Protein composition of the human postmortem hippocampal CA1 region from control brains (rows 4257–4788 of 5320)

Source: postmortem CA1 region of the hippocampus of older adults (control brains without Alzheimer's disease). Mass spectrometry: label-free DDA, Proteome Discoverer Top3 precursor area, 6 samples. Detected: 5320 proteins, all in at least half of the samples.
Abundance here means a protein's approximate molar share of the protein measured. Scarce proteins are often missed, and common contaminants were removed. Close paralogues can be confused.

• NUP62	6.2 ppm
• NACAD	6.1 ppm
• MARK2	6.1 ppm, seen in 5 of 6
• RNF114	6.1 ppm
• ZMPSTE24	6.1 ppm
• HRG	6.1 ppm
• KHDRBS3	6.1 ppm
• CCDC32	6.1 ppm
• ARMC8	6.1 ppm
• VASN	6.1 ppm
• CHMP4B	6.1 ppm
• PRKG1	6.1 ppm
• HNRNPK	6 ppm
• AZU1	6 ppm
• UGT8	6 ppm
• GNG4	6 ppm
• TIMM10	6 ppm
• TUBGCP4	6 ppm
• DTYMK	6 ppm
• RNF121	6 ppm
• SCD	6 ppm
• SH3BP5L	6 ppm, seen in 5 of 6
• TMEM63A	6 ppm
• RASA2	6 ppm
• NUP35	6 ppm
• LURAP1	6 ppm
• ZPR1	5.9 ppm
• TIAL1	5.9 ppm
• PSMG2	5.9 ppm
• CALD1	5.9 ppm
• QTRT1	5.9 ppm
• LRRC8D	5.9 ppm
• SPATA2L	5.9 ppm
• GNA12	5.9 ppm
• OXLD1	5.9 ppm
• ZMAT2	5.9 ppm
• NPY	5.9 ppm
• TRMT112	5.9 ppm, seen in 5 of 6
• GSKIP	5.9 ppm
• RAB34	5.9 ppm
• ENPP4	5.8 ppm
• MRPS22	5.8 ppm
• LRFN1	5.8 ppm
• TWF1	5.8 ppm
• COX20	5.8 ppm
• EFL1	5.8 ppm
• APIP	5.8 ppm
• VSTM2L	5.8 ppm
• HIF1AN	5.8 ppm
• LRRC75A	5.8 ppm
• ALKBH5	5.8 ppm
• PEX16	5.8 ppm
• CCDC50	5.7 ppm, seen in 5 of 6
• PTTG1IP	5.7 ppm
• MEF2D	5.7 ppm
• FAM210B	5.7 ppm, seen in 5 of 6
• GMPPB	5.7 ppm, seen in 5 of 6
• TTYH2	5.7 ppm
• NTNG2	5.7 ppm, seen in 5 of 6
• H3C1	5.7 ppm
• SPRYD7	5.7 ppm
• UQCC4	5.7 ppm
• PPTC7	5.7 ppm, seen in 5 of 6
• RGPD3	5.7 ppm
• ZC3H18	5.7 ppm
• RRAGD	5.7 ppm
• NRIP3	5.6 ppm, seen in 5 of 6
• IGF1R	5.6 ppm
• KXD1	5.6 ppm
• MRPL49	5.6 ppm
• DSTYK	5.6 ppm
• CCDC12	5.6 ppm, seen in 5 of 6
• TIMP1	5.6 ppm
• CUTC	5.6 ppm
• ZNF598	5.6 ppm
• GCHFR	5.6 ppm
• GPRASP2	5.6 ppm
• SH3GLB2	5.6 ppm
• UCK1	5.6 ppm
• TIMP2	5.5 ppm
• PDZD11	5.5 ppm
• GRIK2	5.5 ppm
• LCLAT1	5.5 ppm
• EMC6	5.5 ppm
• PIGK	5.5 ppm
• FOXK2	5.5 ppm, seen in 5 of 6
• CAB39L	5.5 ppm
• ATAD3B	5.4 ppm, seen in 4 of 6
• NFIA	5.4 ppm
• OSBPL9	5.4 ppm
• DENND11	5.4 ppm
• CD74	5.4 ppm
• LNPEP	5.4 ppm, seen in 5 of 6
• TMEM143	5.4 ppm
• SLIT1	5.4 ppm
• UVRAG	5.4 ppm
• CELF1	5.4 ppm, seen in 5 of 6
• PTPRU	5.4 ppm
• FBXO7	5.4 ppm
• IFIT5	5.4 ppm
• SNRNP40	5.4 ppm
• MRTFA	5.4 ppm
• PLBD2	5.4 ppm, seen in 5 of 6
• MRPS5	5.4 ppm
• ARHGEF10	5.3 ppm
• C5	5.3 ppm, seen in 5 of 6
• NUP98	5.3 ppm
• MFAP2	5.3 ppm
• ADI1	5.3 ppm
• PKN1	5.3 ppm
• MAN2A2	5.3 ppm
• UBE2R2	5.3 ppm
• LRRC20	5.3 ppm
• TJP2	5.3 ppm
• UBAC1	5.3 ppm
• SEC16A	5.3 ppm
• TPMT	5.3 ppm
• TEX264	5.3 ppm
• FBXO31	5.3 ppm, seen in 5 of 6
• ASPHD1	5.3 ppm
• NASP	5.3 ppm
• TNS2	5.3 ppm
• DPY19L1	5.2 ppm
• COLGALT1	5.2 ppm
• MICU1	5.2 ppm
• KCNA6	5.2 ppm
• ELAVL3	5.2 ppm, seen in 5 of 6
• SEMA5A	5.2 ppm, seen in 5 of 6
• NDUFAF8	5.2 ppm, seen in 5 of 6
• PCDHAC2	5.2 ppm
• DPP10	5.2 ppm
• ADPGK	5.2 ppm
• COG6	5.2 ppm, seen in 5 of 6
• DTNB	5.2 ppm
• USP12	5.2 ppm
• GJB1	5.2 ppm
• DKC1	5.2 ppm
• RUNDC3B	5.2 ppm
• NMD3	5.2 ppm, seen in 5 of 6
• PITPNB	5.2 ppm
• IPO11	5.2 ppm
• AKAP8L	5.2 ppm
• TYRO3	5.2 ppm
• GRIK5	5.1 ppm
• DEGS1	5.1 ppm
• GATC	5.1 ppm, seen in 5 of 6
• ATP13A2	5.1 ppm
• CHTOP	5.1 ppm
• INPP4A	5.1 ppm, seen in 5 of 6
• ENPP2	5.1 ppm
• CDC16	5.1 ppm, seen in 5 of 6
• MRPL9	5.1 ppm, seen in 5 of 6
• PUDP	5.1 ppm
• HSCB	5.1 ppm
• MAGI2	5.1 ppm
• MICALL1	5.1 ppm
• PSME4	5.1 ppm
• SVIP	5.1 ppm, seen in 5 of 6
• MIB1	5.1 ppm
• ARHGEF25	5 ppm, seen in 5 of 6
• MAVS	5 ppm
• NXF1	5 ppm
• KLHDC3	5 ppm
• SCN1A	5 ppm, seen in 5 of 6
• NUBP2	5 ppm, seen in 5 of 6
• PCSK1	5 ppm, seen in 5 of 6
• PPP1CA	5 ppm
• MUL1	5 ppm
• NSG2	5 ppm
• AKT1	5 ppm
• SCG3	5 ppm, seen in 5 of 6
• FAM234B	5 ppm
• ELAPOR2	5 ppm
• NUP160	5 ppm
• C1S	5 ppm
• UBE2L6	4.9 ppm
• SDC4	4.9 ppm, seen in 4 of 6
• TATDN3	4.9 ppm
• GGACT	4.9 ppm
• RANBP3	4.9 ppm
• RIPOR1	4.9 ppm
• GRIP1	4.9 ppm
• PCDHGC3	4.9 ppm
• LRFN3	4.9 ppm
• HDGF	4.9 ppm
• PREX2	4.9 ppm
• UBL5	4.9 ppm
• ASB1	4.9 ppm, seen in 5 of 6
• OTULIN	4.9 ppm
• CERS1	4.9 ppm
• TMEM165	4.8 ppm, seen in 5 of 6
• SHROOM2	4.8 ppm
• LRFN5	4.8 ppm
• AADAT	4.8 ppm
• DNAJC12	4.8 ppm, seen in 5 of 6
• SLCO3A1	4.8 ppm
• LGALS9	4.8 ppm
• PES1	4.8 ppm
• GARNL3	4.8 ppm
• NMT2	4.8 ppm
• AAGAB	4.8 ppm
• PAK4	4.8 ppm
• MINDY1	4.8 ppm
• CAVIN3	4.8 ppm
• SLC43A3	4.8 ppm
• CIB1	4.7 ppm
• PPP3CC	4.7 ppm, seen in 5 of 6
• CENPV	4.7 ppm
• TIMP3	4.7 ppm
• LONRF2	4.7 ppm
• EDNRB	4.7 ppm
• NUB1	4.7 ppm
• MIPEP	4.7 ppm
• UBXN2B	4.7 ppm
• DPP9	4.7 ppm
• SYBU	4.7 ppm
• PPP1R3F	4.7 ppm
• SZRD1	4.7 ppm
• CACNA1C	4.7 ppm, seen in 5 of 6
• LRATD2	4.6 ppm
• PTPN12	4.6 ppm
• ATG5	4.6 ppm
• GAS2L1	4.6 ppm
• SSH2	4.6 ppm
• ETNPPL	4.6 ppm
• RMND5A	4.6 ppm, seen in 5 of 6
• PEX3	4.6 ppm
• PDK1	4.6 ppm
• ATRX	4.6 ppm
• TFCP2	4.6 ppm
• TSC22D3	4.6 ppm
• LIAS	4.6 ppm
• SRP54	4.6 ppm
• GALT	4.6 ppm
• SYT2	4.6 ppm
• FRYL	4.6 ppm
• NUP85	4.6 ppm
• PHKA2	4.6 ppm
• CNOT4	4.6 ppm
• GGT5	4.6 ppm, seen in 5 of 6
• NWD2	4.6 ppm
• MYBBP1A	4.6 ppm
• JCAD	4.6 ppm
• SLC39A10	4.5 ppm
• IGSF9B	4.5 ppm
• CLYBL	4.5 ppm, seen in 5 of 6
• KLK6	4.5 ppm
• C1QL3	4.5 ppm, seen in 5 of 6
• IPO13	4.5 ppm
• WSB2	4.5 ppm
• RCSD1	4.4 ppm
• RNF34	4.4 ppm
• CSRP2	4.4 ppm
• CDK16	4.4 ppm
• RAPH1	4.4 ppm
• VWA5B2	4.4 ppm, seen in 5 of 6
• TAFA5	4.4 ppm
• PPP1R14B	4.4 ppm
• TUBG1	4.4 ppm
• KIF3C	4.4 ppm
• LACTB2	4.4 ppm
• NUP43	4.4 ppm
• C1orf43	4.4 ppm
• MRPS24	4.4 ppm
• NCBP2	4.4 ppm
• GSTA4	4.4 ppm, seen in 5 of 6
• RABGAP1L	4.4 ppm
• SSH1	4.4 ppm
• TIMM8B	4.4 ppm
• SZT2	4.3 ppm, seen in 4 of 6
• SLAIN1	4.3 ppm, seen in 5 of 6
• THUMPD1	4.3 ppm
• RPS6KA5	4.3 ppm
• HBB	4.3 ppm, seen in 5 of 6
• TMEM59L	4.3 ppm, seen in 5 of 6
• ZDHHC17	4.3 ppm
• PUS1	4.3 ppm
• LRRC8C	4.3 ppm
• CHCHD4	4.3 ppm, seen in 4 of 6
• LEMD3	4.3 ppm, seen in 5 of 6
• UBE2A	4.3 ppm
• NAAA	4.3 ppm, seen in 5 of 6
• PRPF40A	4.3 ppm
• MTFP1	4.2 ppm
• CNOT9	4.2 ppm
• FAM50A	4.2 ppm
• DCUN1D3	4.2 ppm
• HSPA12B	4.2 ppm
• ELP4	4.2 ppm
• THSD7A	4.2 ppm
• ELMOD2	4.2 ppm, seen in 5 of 6
• GGPS1	4.2 ppm
• KCNA1	4.2 ppm, seen in 5 of 6
• OSBP2	4.2 ppm
• HMGCLL1	4.2 ppm
• TUBGCP2	4.2 ppm
• NOS1AP	4.1 ppm
• MRRF	4.1 ppm
• ADRA1A	4.1 ppm, seen in 4 of 6
• MFAP1	4.1 ppm, seen in 5 of 6
• TNFAIP8L3	4.1 ppm, seen in 4 of 6
• ATG14	4.1 ppm
• TRAPPC6B	4.1 ppm, seen in 5 of 6
• ASTN2	4.1 ppm
• FOCAD	4.1 ppm
• ZNF638	4.1 ppm
• PEX10	4.1 ppm
• MAPK11	4.1 ppm, seen in 5 of 6
• SLC43A2	4.1 ppm
• GSPT1	4.1 ppm, seen in 4 of 6
• ITGA2	4.1 ppm
• UNC5C	4.1 ppm
• PLPPR2	4.1 ppm
• S1PR5	4.1 ppm, seen in 5 of 6
• DNAJB6	4.1 ppm, seen in 3 of 6
• SELENOH	4.1 ppm
• SLC14A1	4.1 ppm, seen in 4 of 6
• ADA	4.1 ppm, seen in 5 of 6
• TK2	4 ppm
• DGKA	4 ppm
• YAP1	4 ppm, seen in 5 of 6
• ECSIT	4 ppm
• MRPL41	4 ppm
• UNG	4 ppm
• OSBPL10	4 ppm, seen in 5 of 6
• COG7	4 ppm
• PLPP6	4 ppm
• CNN1	4 ppm
• BRINP2	4 ppm
• RIMS3	4 ppm, seen in 5 of 6
• POLR1B	4 ppm
• FBXW9	4 ppm
• SLC12A9	4 ppm
• GBP1	4 ppm, seen in 5 of 6
• KCTD6	4 ppm
• PIPOX	4 ppm, seen in 5 of 6
• HLA-C	4 ppm
• COG8	4 ppm
• EFHD1	4 ppm, seen in 5 of 6
• DTX3	4 ppm
• MRPL14	4 ppm
• VAMP4	4 ppm
• NUP214	4 ppm, seen in 5 of 6
• HMGN4	4 ppm
• NUP107	4 ppm
• SLC18B1	4 ppm, seen in 5 of 6
• USP4	4 ppm
• MIA2	3.9 ppm
• CFDP1	3.9 ppm
• OAS1	3.9 ppm, seen in 5 of 6
• UNC45A	3.9 ppm
• NUP88	3.9 ppm
• CIAO1	3.9 ppm
• PRPS2	3.9 ppm
• GNPAT	3.9 ppm
• SULT1A4	3.9 ppm, seen in 4 of 6
• VPS37A	3.9 ppm
• ZNRD2	3.9 ppm
• SIPA1L3	3.9 ppm
• CD5L	3.9 ppm
• NDUFAF1	3.9 ppm
• ITIH3	3.9 ppm
• AGO3	3.9 ppm
• CEP170B	3.9 ppm
• NIPAL3	3.9 ppm
• SMARCA5	3.9 ppm
• ITGB5	3.9 ppm, seen in 5 of 6
• DRG1	3.9 ppm
• SUPT5H	3.9 ppm, seen in 5 of 6
• S100A16	3.9 ppm
• GNAL	3.9 ppm
• PDXDC1	3.9 ppm
• XKR4	3.8 ppm
• CDH8	3.8 ppm
• RICTOR	3.8 ppm
• RETSAT	3.8 ppm
• PHKG2	3.8 ppm
• AOC3	3.8 ppm
• HBD	3.8 ppm, seen in 5 of 6
• SBF2	3.8 ppm
• MOCS3	3.8 ppm
• OXNAD1	3.8 ppm
• CCDC90B	3.8 ppm
• RETREG3	3.8 ppm
• WBP11	3.8 ppm
• RAB22A	3.8 ppm, seen in 5 of 6
• SMPD1	3.8 ppm
• KANK3	3.8 ppm
• OTUD7A	3.8 ppm
• AP3S2	3.7 ppm, seen in 5 of 6
• MAPT	3.7 ppm
• SAA2	3.7 ppm
• PTGS1	3.7 ppm, seen in 4 of 6
• EPB41L5	3.7 ppm, seen in 5 of 6
• FARS2	3.7 ppm
• CPM	3.7 ppm
• NTNG1	3.7 ppm, seen in 5 of 6
• TTL	3.7 ppm
• HECW1	3.7 ppm
• PDLIM7	3.7 ppm
• ANKRD28	3.7 ppm
• TSPYL4	3.7 ppm
• MSRA	3.7 ppm
• TNFAIP8L1	3.7 ppm, seen in 5 of 6
• GPT2	3.7 ppm, seen in 5 of 6
• ISCU	3.7 ppm, seen in 5 of 6
• SNX8	3.7 ppm
• UBE2E2	3.6 ppm, seen in 5 of 6
• GPD1	3.6 ppm, seen in 5 of 6
• MEST	3.6 ppm, seen in 5 of 6
• FERMT2	3.6 ppm, seen in 5 of 6
• RAP1GDS1	3.6 ppm, seen in 5 of 6
• HEATR5B	3.6 ppm, seen in 5 of 6
• ARFIP1	3.6 ppm, seen in 5 of 6
• RPS6KC1	3.6 ppm
• DOC2B	3.6 ppm
• DACT3	3.6 ppm, seen in 4 of 6
• CDH20	3.6 ppm
• DAPK1	3.6 ppm
• SLC48A1	3.6 ppm
• SPINT2	3.6 ppm
• RABL2B	3.6 ppm, seen in 5 of 6
• CDH9	3.6 ppm, seen in 5 of 6
• GDPGP1	3.5 ppm
• GLUD2	3.5 ppm
• SLC7A3	3.5 ppm, seen in 4 of 6
• DUSP19	3.5 ppm
• SLITRK1	3.5 ppm, seen in 5 of 6
• BLTP3A	3.5 ppm
• CPTP	3.5 ppm, seen in 5 of 6
• FNDC3A	3.5 ppm
• WDR18	3.5 ppm, seen in 5 of 6
• HLA-A	3.5 ppm
• MOCS2	3.5 ppm
• VAMP5	3.5 ppm
• GOLPH3L	3.5 ppm
• ARHGEF18	3.5 ppm
• JAK1	3.5 ppm
• TNFRSF21	3.5 ppm
• SMARCB1	3.5 ppm
• NCOA5	3.5 ppm, seen in 5 of 6
• IK	3.5 ppm
• TSSC4	3.4 ppm
• SYNRG	3.4 ppm
• KLHL42	3.4 ppm, seen in 5 of 6
• MCRIP1	3.4 ppm
• NMNAT3	3.4 ppm
• CTSL	3.4 ppm, seen in 5 of 6
• NDFIP1	3.4 ppm
• CSPG4	3.4 ppm
• PDE4A	3.4 ppm
• POLR1C	3.4 ppm, seen in 5 of 6
• MPP3	3.4 ppm
• FUT8	3.4 ppm
• IGSF11	3.4 ppm
• GRK5	3.4 ppm
• RTN2	3.4 ppm
• VSTM2B	3.4 ppm
• PTPDC1	3.4 ppm
• ZC3H7A	3.4 ppm
• PRKAG2	3.4 ppm
• ELFN1	3.4 ppm
• GTF2F2	3.4 ppm, seen in 5 of 6
• MPPED2	3.4 ppm, seen in 5 of 6
• IFIT3	3.4 ppm
• EBAG9	3.4 ppm, seen in 5 of 6
• SNRK	3.4 ppm
• XPR1	3.3 ppm, seen in 5 of 6
• NAA50	3.3 ppm, seen in 5 of 6
• QSOX1	3.3 ppm
• MRE11	3.3 ppm
• NUCB2	3.3 ppm
• VKORC1L1	3.3 ppm, seen in 3 of 6
• ATP6V0A4	3.3 ppm
• ILKAP	3.3 ppm
• CPLX3	3.3 ppm, seen in 5 of 6
• STX10	3.3 ppm
• MNDA	3.2 ppm, seen in 5 of 6
• MEGF10	3.2 ppm, seen in 5 of 6
• VANGL2	3.2 ppm
• PYURF	3.2 ppm
• HIKESHI	3.2 ppm
• CNNM3	3.2 ppm, seen in 5 of 6
• PQBP1	3.2 ppm
• ARHGEF4	3.2 ppm
• UBTF	3.2 ppm
• DEPTOR	3.2 ppm
• ACTL6B	3.2 ppm, seen in 4 of 6
• NARS2	3.2 ppm
• PIP5KL1	3.2 ppm
• UNC119	3.2 ppm, seen in 5 of 6
• DNAL4	3.2 ppm
• INPPL1	3.2 ppm
• CNTN4	3.2 ppm, seen in 5 of 6
• C1R	3.2 ppm
• FBXL8	3.2 ppm
• KCNH1	3.2 ppm
• BLTP2	3.2 ppm
• SLC5A3	3.2 ppm
• PNKP	3.1 ppm, seen in 5 of 6
• ACVR1C	3.1 ppm, seen in 4 of 6
• CGREF1	3.1 ppm
• C1orf21	3.1 ppm, seen in 5 of 6
• RNF20	3.1 ppm
• DMD	3.1 ppm, seen in 4 of 6
• FAM114A1	3.1 ppm, seen in 5 of 6
• C9orf40	3.1 ppm
• VMA12	3.1 ppm
• MRPS30	3.1 ppm
• MAP3K20	3.1 ppm
• MTSS1	3.1 ppm
• MTMR14	3.1 ppm
• PRUNE2	3.1 ppm
• BBS2	3.1 ppm, seen in 5 of 6
• NRBF2	3 ppm, seen in 5 of 6
• EPM2A	3 ppm, seen in 4 of 6
• POLDIP3	3 ppm, seen in 5 of 6
• MRPL55	3 ppm
• ARMCX2	3 ppm, seen in 5 of 6
• ARG2	3 ppm
• PDE1A	3 ppm
• AKAP1	3 ppm, seen in 5 of 6
• MRPL34	3 ppm
• MTHFD1L	3 ppm
• RAP2C	3 ppm, seen in 5 of 6
• NEO1	3 ppm, seen in 5 of 6
• GJC2	3 ppm
• NUAK1	3 ppm
• FARP2	3 ppm
• ELANE	3 ppm, seen in 5 of 6
• KCNJ9	2.9 ppm
• TERF2	2.9 ppm, seen in 5 of 6